**Proteins of the cerebral cortex in adult Podolica dairy cattle [1-203 of 1221]**

Cerebral cortex was collected at an abattoir from adult cattle aged 7 to 12 years. The animals were of the Podolica breed, a slow-growing Italian breed raised by extensive grazing on pasture, and showed no clinical or neurological illness. These adults served as the reference group in a study of how the cortical proteome changes with age in cattle.

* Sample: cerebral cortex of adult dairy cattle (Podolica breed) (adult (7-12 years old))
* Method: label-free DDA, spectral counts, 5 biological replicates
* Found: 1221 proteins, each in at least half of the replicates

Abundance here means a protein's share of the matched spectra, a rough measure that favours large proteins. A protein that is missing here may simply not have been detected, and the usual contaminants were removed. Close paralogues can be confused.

1. SPTAN1, Spectrin alpha chain, non-erythrocytic 1 [A0A3Q1N827] — 1.9%
2. SPTBN1, Spectrin beta chain [A0A3Q1MXU7] — 1.4%
3. TUBB2A, Tubulin beta chain [E1BJB1] — 1.4%
4. MBP, Myelin basic protein [P02687] — 1.2%
5. P81947, Tubulin alpha-1B chain — 1%
6. ACTB, Actin, cytoplasmic 1 [P60712] — 1%
7. CLTC, Clathrin heavy chain 1 [P49951] — 0.88%
8. CNP, 2',3'-cyclic-nucleotide 3'-phosphodiesterase [P06623] — 0.79%
9. MAP2, Microtubule-associated protein [F1MEW3] — 0.75%
10. DPYSL2, Dihydropyrimidinase-related protein 2 [O02675] — 0.73%
11. GFAP, Glial fibrillary acidic protein [Q28115] — 0.72%
12. NEFM, Neurofilament medium polypeptide [O77788] — 0.7%
13. ATP1A2, Sodium/potassium-transporting ATPase subunit alpha-2 [A2VDL6] — 0.69%
14. GAPDH, Glyceraldehyde-3-phosphate dehydrogenase [P10096] — 0.67%
15. STXBP1, Syntaxin-binding protein 1 [P61763] — 0.67%
16. CKB, Creatine kinase B-type [Q5EA61] — 0.6%
17. DYNC1H1, Cytoplasmic dynein 1 heavy chain 1 [E1BDX8] — 0.57%
18. PLEC, Plectin [A0A3Q1MRS3] — 0.57%
19. ATP5F1B, ATP synthase F(1) complex catalytic subunit beta, mitochondrial [P00829] — 0.57%
20. HSPA8, Heat shock cognate 71 kDa protein [P19120] — 0.57%
21. HSP90AA1, Heat shock protein HSP 90-alpha [Q76LV2] — 0.56%
22. MAP1A, Microtubule associated protein 1A [A0A3Q1M9Z4] — 0.55%
23. NEFL, Neurofilament light polypeptide [P02548] — 0.54%
24. A5D984, Pyruvate kinase — 0.52%
25. ENO1, Alpha-enolase [Q9XSJ4] — 0.49%
26. ALDOC, Fructose-bisphosphate aldolase [A0A3S5ZPB0] — 0.49%
27. MAP1B, Microtubule associated protein 1B [A0A3Q1MTY6] — 0.49%
28. ATP5F1A, ATP synthase F(1) complex subunit alpha, mitochondrial [P19483] — 0.48%
29. ANK2, Ankyrin 2 [A0AAA9T728] — 0.47%
30. PLP1, Myelin proteolipid protein [P04116] — 0.44%
31. CAMK2A, calcium/calmodulin-dependent protein kinase [A0A3Q1MKC7] — 0.44%
32. DNM1, Dynamin-1 [Q08DF4] — 0.43%
33. YWHAZ, 14-3-3 protein zeta/delta [P63103] — 0.43%
34. SYN1, Synapsin-1 [P17599] — 0.42%
35. GNAO1, Guanine nucleotide-binding protein G(o) subunit alpha [P08239] — 0.42%
36. INA, Alpha-internexin [Q08DH7] — 0.41%
37. PGK1, Phosphoglycerate kinase 1 [Q3T0P6] — 0.38%
38. NSF, Vesicle-fusing ATPase [A0A3Q1LSE5] — 0.37%
39. TPI1, Triosephosphate isomerase [Q5E956] — 0.37%
40. ATP1A1, Sodium/potassium-transporting ATPase subunit alpha-1 [Q08DA1] — 0.37%
41. VIM, Vimentin [P48616] — 0.37%
42. BASP1, Brain acid soluble protein 1 [P80724] — 0.36%
43. GDI1, Rab GDP dissociation inhibitor alpha [P21856] — 0.36%
44. CNTN1, Contactin-1 [Q28106] — 0.35%
45. HSPD1, 60 kDa heat shock protein, mitochondrial [P31081] — 0.35%
46. PYGB, Glycogen phosphorylase, brain form [Q3B7M9] — 0.34%
47. ALDOA, Fructose-bisphosphate aldolase [A0ABI0NJ70] — 0.34%
48. TUBB3, Tubulin beta-3 chain [Q2T9S0] — 0.34%
49. SLC25A6, ADP/ATP translocase 3 [P32007] — 0.33%
50. YWHAE, 14-3-3 protein epsilon [P62261] — 0.33%
51. ATP6V1A, V-type proton ATPase catalytic subunit A [P31404] — 0.33%
52. ACO2, Aconitate hydratase, mitochondrial [P20004] — 0.32%
53. NCAM1, Neural cell adhesion molecule 1 [P31836] — 0.32%
54. MDH2, Malate dehydrogenase, mitochondrial [Q32LG3] — 0.32%
55. ATP1A3, Sodium/potassium-transporting ATPase subunit alpha [F1MR06] — 0.32%
56. GPI, Glucose-6-phosphate isomerase [Q3ZBD7] — 0.31%
57. NEFH, Neurofilament heavy polypeptide [A0AAA9TL86] — 0.31%
58. UCHL1, Ubiquitin carboxyl-terminal hydrolase isozyme L1 [P23356] — 0.3%
59. ATP2B2, Calcium-transporting ATPase [A0AAA9TEJ1] — 0.29%
60. SNAP25, Synaptosomal-associated protein 25 [Q17QQ3] — 0.29%
61. MYH10, Myosin-10 [Q27991] — 0.28%
62. SEPTIN7, Septin-7 [Q6Q137] — 0.28%
63. ANXA6, Annexin A6 [P79134] — 0.27%
64. YWHAG, 14-3-3 protein gamma [P68252] — 0.27%
65. CRMP1, Dihydropyrimidinase-related protein 1 [A0AAA9TEG5] — 0.27%
66. LDHB, L-lactate dehydrogenase B chain [Q5E9B1] — 0.27%
67. MDH1, Malate dehydrogenase, cytoplasmic [Q3T145] — 0.26%
68. PEBP1, Phosphatidylethanolamine-binding protein 1 [P13696] — 0.26%
69. TF, Serotransferrin [Q29443] — 0.26%
70. AP2A1, AP-2 complex subunit alpha [A0A3Q1LVF9] — 0.26%
71. ATP1B1, Sodium/potassium-transporting ATPase subunit beta [G3MWR4] — 0.26%
72. ACTN1, Alpha-actinin-1 [Q3B7N2] — 0.26%
73. GLUL, Glutamine synthetase [P15103] — 0.25%
74. GOT1, Aspartate aminotransferase, cytoplasmic [P33097] — 0.25%
75. ATP6V1B2, V-type proton ATPase subunit B, brain isoform [P31408] — 0.25%
76. HSPH1, Heat shock protein 105 kDa [Q0IIM3] — 0.25%
77. HSPA12A, Heat shock 70 kDa protein 12A [A0AAA9RXG1] — 0.25%
78. GLUD1, Glutamate dehydrogenase 1, mitochondrial [P00366] — 0.25%
79. GOT2, Aspartate aminotransferase, mitochondrial [P12344] — 0.24%
80. AP2B1, AP-1 complex subunit beta-1 [Q08DS7] — 0.24%
81. CFL1, Cofilin-1 [Q5E9F7] — 0.24%
82. MAPT, Microtubule-associated protein tau [P29172] — 0.24%
83. STIP1, Stress-induced-phosphoprotein 1 [Q3ZBZ8] — 0.23%
84. CA3, Carbonic anhydrase 3 [Q3SZX4] — 0.23%
85. SLC1A2, Amino acid transporter [A0A3Q1MR13] — 0.22%
86. PGAM1, Phosphoglycerate mutase 1 [Q3SZ62] — 0.22%
87. NPEPPS, Aminopeptidase [E1BP91] — 0.22%
88. GAP43, Neuromodulin [P06836] — 0.22%
89. EEF1A2, Elongation factor 1-alpha 2 [Q32PH8] — 0.22%
90. VCP, Transitional endoplasmic reticulum ATPase [Q3ZBT1] — 0.21%
91. UBA1, Ubiquitin-like modifier-activating enzyme 1 [A3KMV5] — 0.21%
92. SYT1, Synaptotagmin-1 [P48018] — 0.21%
93. PFKM, ATP-dependent 6-phosphofructokinase, muscle type [Q0IIG5] — 0.21%
94. GNB2, Guanine nucleotide-binding protein G(I)/G(S)/G(T) subunit beta-2 [P11017] — 0.21%
95. CALM, Calmodulin [P62157] — 0.21%
96. VDAC1, Non-selective voltage-gated ion channel VDAC1 [P45879] — 0.21%
97. NFASC, Neurofascin [A0A3Q1MFX0] — 0.2%
98. NDUFS1, NADH-ubiquinone oxidoreductase 75 kDa subunit, mitochondrial [P15690] — 0.2%
99. HSPB1, Heat shock protein beta-1 [Q3T149] — 0.2%
100. CKMT1, Creatine kinase U-type, mitochondrial [Q9TTK8] — 0.2%
101. PYGM, Glycogen phosphorylase, muscle form [P79334] — 0.2%
102. TUBB5, Tubulin beta-5 chain [Q2KJD0] — 0.2%
103. ADD1, Alpha-adducin [A0A3Q1N7L7] — 0.2%
104. SLC1A3, Excitatory amino acid transporter 1 [P46411] — 0.2%
105. GSTM3, Glutathione S-transferase [Q2KIV8] — 0.19%
106. PPP2R1A, Serine/threonine-protein phosphatase 2A 65 kDa regulatory subunit A alpha isoform [Q32PI5] — 0.19%
107. TPPP, Tubulin polymerization-promoting protein [Q27957] — 0.19%
108. ACTN4, Alpha-actinin-4 [A5D7D1] — 0.19%
109. SEPTIN11, Septin-11 [A2VE99] — 0.19%
110. UQCRC2, Cytochrome b-c1 complex subunit 2, mitochondrial [P23004] — 0.19%
111. SYN2, Synapsin-2 [A0AAA9SUQ0] — 0.19%
112. ATP2B4, Plasma membrane calcium-transporting ATPase 4 [D3K0R6] — 0.19%
113. GDI2, Rab GDP dissociation inhibitor beta [P50397] — 0.18%
114. TKT, Transketolase [Q6B855] — 0.18%
115. CAMK2B, Calcium/calmodulin-dependent protein kinase type II subunit beta [Q3MHJ9] — 0.18%
116. PPP3CA, Protein phosphatase 3 catalytic subunit alpha [P48452] — 0.18%
117. SLC25A11, Mitochondrial 2-oxoglutarate/malate carrier protein [P22292] — 0.18%
118. SEPTIN5, Septin-5 [Q0VC68] — 0.18%
119. PACSIN1, Protein kinase C and casein kinase substrate in neurons protein 1 [A7MBI0] — 0.18%
120. VSNL1, Visinin-like protein 1 [P62763] — 0.18%
121. TUBB4A, Tubulin beta-4A chain [Q3ZBU7] — 0.18%
122. UQCRC1, Cytochrome b-c1 complex subunit 1, mitochondrial [P31800] — 0.18%
123. DDAH1, N(G),N(G)-dimethylarginine dimethylaminohydrolase 1 [P56965] — 0.18%
124. ATP6V0A1, V-type proton ATPase 116 kDa subunit a 1 [Q29466] — 0.18%
125. FSCN1, Fascin [Q3MHK9] — 0.18%
126. PPIA, Peptidyl-prolyl cis-trans isomerase A [P62935] — 0.18%
127. SLC25A12, Solute carrier family 25 member 12 [A0AAA9SCC8] — 0.18%
128. HSPA9, Stress-70 protein, mitochondrial [Q3ZCH0] — 0.18%
129. HADHA, enoyl-CoA hydratase [A0A3Q1NDR1] — 0.18%
130. STX1B, Syntaxin-1B [P61267] — 0.17%
131. IDH3A, Isocitrate dehydrogenase [NAD] subunit alpha, mitochondrial [P41563] — 0.17%
132. TNR, Tenascin-R [E1BKN2] — 0.17%
133. UBC, Polyubiquitin-C [P0CH28] — 0.17%
134. EEF2, Elongation factor 2 [Q3SYU2] — 0.17%
135. H2BC12, Histone H2B type 1-K [Q2M2T1] — 0.17%
136. RTN4, Reticulon [F1N405] — 0.17%
137. GNB1, Guanine nucleotide-binding protein G(I)/G(S)/G(T) subunit beta-1 [P62871] — 0.16%
138. IDH2, Isocitrate dehydrogenase [NADP], mitochondrial [Q04467] — 0.16%
139. SOD1, Superoxide dismutase [Cu-Zn] [P00442] — 0.16%
140. EPB41L3, Protein 4.1 [E1B7S3] — 0.16%
141. PHB2, Prohibitin-2 [Q2HJ97] — 0.16%
142. CRYAB, Alpha-crystallin B chain [P02510] — 0.16%
143. AMPH, Amphiphysin [A0A3Q1MHL4] — 0.16%
144. GSTP1, Glutathione S-transferase P [P28801] — 0.16%
145. PRDX2, Peroxiredoxin-2 [Q9BGI3] — 0.16%
146. IMMT, MICOS complex subunit MIC60 [F1MXX0] — 0.16%
147. CAP1, Adenylyl cyclase-associated protein 1 [Q3SYV4] — 0.16%
148. MAPK1, Mitogen-activated protein kinase 1 [P46196] — 0.16%
149. ATP5F1C, ATP synthase F(1) complex subunit gamma, mitochondrial [P05631] — 0.16%
150. YWHAQ, 14-3-3 protein theta [Q3SZI4] — 0.16%
151. DNM1L, Dynamin-1-like protein [Q2KIA5] — 0.15%
152. OGDH, 2-oxoglutarate dehydrogenase complex component E1 [Q148N0] — 0.15%
153. A0A3Q1M3L6, Ig-like domain-containing protein — 0.15%
154. BIN1, Myc box-dependent-interacting protein 1 [E1BNG8] — 0.15%
155. AP2A2, AP-2 complex subunit alpha-2 [Q0VCK5] — 0.15%
156. MOG, Myelin-oligodendrocyte glycoprotein [P55803] — 0.15%
157. SCRN1, Secernin-1 [P83939] — 0.15%
158. DBI, Acyl-CoA-binding protein [P07107] — 0.15%
159. SIRT2, NAD-dependent protein deacetylase sirtuin-2 [F6QK60] — 0.15%
160. NAPB, Beta-soluble NSF attachment protein [P81126] — 0.15%
161. RAB3A, Ras-related protein Rab-3A [P11023] — 0.15%
162. SNAP91, Clathrin coat assembly protein AP180 [A0AAA9SEM0] — 0.15%
163. HK1, Hexokinase-1 [P27595] — 0.15%
164. PGM1, Phosphoglucomutase-1 [Q08DP0] — 0.15%
165. P62803, Histone H4 — 0.15%
166. GNAI2, Guanine nucleotide-binding protein G(i) subunit alpha-2 [F6RQC9] — 0.15%
167. HSP90AB1, Heat shock protein HSP 90-beta [Q76LV1] — 0.15%
168. AP2M1, AP-2 complex subunit mu [Q3ZC13] — 0.14%
169. SNCB, Beta-synuclein [P33567] — 0.14%
170. VDAC2, Non-selective voltage-gated ion channel VDAC2 [P68002] — 0.14%
171. CADM2, Cell adhesion molecule 2 [F1MEW6] — 0.14%
172. FTH1, Ferritin heavy chain [O46414] — 0.14%
173. CS, Citrate synthase, mitochondrial [Q29RK1] — 0.14%
174. DPYSL3, DPYSL3 protein [A7MBI5] — 0.14%
175. PCMT1, Protein-L-isoaspartate(D-aspartate) O-methyltransferase [P15246] — 0.14%
176. ANXA5, Annexin A5 [P81287] — 0.14%
177. GPM6A, Neuronal membrane glycoprotein M6-a [Q0VD07] — 0.14%
178. CAND1, Cullin-associated NEDD8-dissociated protein 1 [A7MBJ5] — 0.14%
179. NNT, NAD(P) transhydrogenase, mitochondrial [P11024] — 0.14%
180. SLC25A3, Solute carrier family 25 member 3 [P12234] — 0.14%
181. MAP2K1, Dual specificity mitogen-activated protein kinase kinase 1 [A0AAA9TQR1] — 0.14%
182. STX1A, Syntaxin-1A [P32850] — 0.13%
183. DCLK1, non-specific serine/threonine protein kinase [A0ABI0NV47] — 0.13%
184. ALDH5A1, Succinate-semialdehyde dehydrogenase [A0AAA9TXM1] — 0.13%
185. ATP5PB, ATP synthase peripheral stalk subunit b, mitochondrial [P13619] — 0.13%
186. RTN1, Reticulon [E1BP30] — 0.13%
187. CAP2, Adenylyl cyclase-associated protein [A0A3Q1MG38] — 0.13%
188. GSTM1, Glutathione S-transferase Mu 1 [Q9N0V4] — 0.13%
189. PDXK, Pyridoxal kinase [Q0II59] — 0.13%
190. PDHB, Pyruvate dehydrogenase E1 component subunit beta, mitochondrial [P11966] — 0.13%
191. SH3GL2, SH3 domain containing GRB2 like 2, endophilin A1 [Q08DX1] — 0.13%
192. HSPA5, Endoplasmic reticulum chaperone BiP [Q0VCX2] — 0.13%
193. PRDX6, Peroxiredoxin-6 [O77834] — 0.13%
194. ATP2A2, Calcium-transporting ATPase [A0AAA9T933] — 0.13%
195. CCT3, T-complex protein 1 subunit gamma [Q3T0K2] — 0.13%
196. CCT2, T-complex protein 1 subunit beta [Q3ZBH0] — 0.13%
197. DLD, Dihydrolipoyl dehydrogenase, mitochondrial [F1N206] — 0.13%
198. PRKAR2B, cAMP-dependent protein kinase type II-beta regulatory subunit [P31322] — 0.13%
199. DLG4, Disks large homolog 4 [A0AAA9SNH2] — 0.13%
200. H1-2, Histone H1.2 [P02253] — 0.13%
201. ARF3, ADP-ribosylation factor 3 [Q5E9I6] — 0.13%
202. ACTC1, Actin, alpha cardiac muscle 1 [Q3ZC07] — 0.13%
203. H2AFX, Histone H2A [Q17QG8] — 0.12%

The most abundant proteins are cytoskeletal (non-erythrocyte spectrins, tubulins, actin, MAP2) together with myelin components (MBP, CNP, PLP1), neuronal proteins (neurofilaments, synapsin-1, CaMKII alpha, dynamin-1) and the astrocyte marker GFAP, as expected for brain gray and white matter. Values are each protein's share of the spectra counted in the sample, not absolute amounts.